GlcCer 18:1;O2/24:0

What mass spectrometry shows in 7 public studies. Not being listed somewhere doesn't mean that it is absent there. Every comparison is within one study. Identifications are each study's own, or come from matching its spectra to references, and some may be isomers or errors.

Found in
- blood plasma (Canis lupus familiaris); 1 study
- liver (Homo sapiens); 1 study
- blood plasma (Homo sapiens); 1 study
- urine (Homo sapiens); 1 study
- HAP1 cells (Homo sapiens); 1 study
- HEK293 cells (Homo sapiens); 1 study
- iPSC-derived microglia (Homo sapiens); 1 study
- liver (Mus musculus); 1 study

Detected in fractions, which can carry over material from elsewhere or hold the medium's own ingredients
- corpus luteum, lipid droplets (Bos taurus); 1 study

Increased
- prednisolone (3 days) vs before treatment, in blood plasma of fasted adult Beagle dogs in the prednisolone study: 1.8x (n=8)
- GBA1 knockout vs wild type, in human HEK293 cells: 1.6x (n=15)

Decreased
- ATP13A2 knockout vs wild type, both untreated, in human HAP1 cells: 2.2x (n=4)
- light stimulation vs no light stimulation, without crush, in optic nerves of C57BL/6J mice: 9.6x (n=6)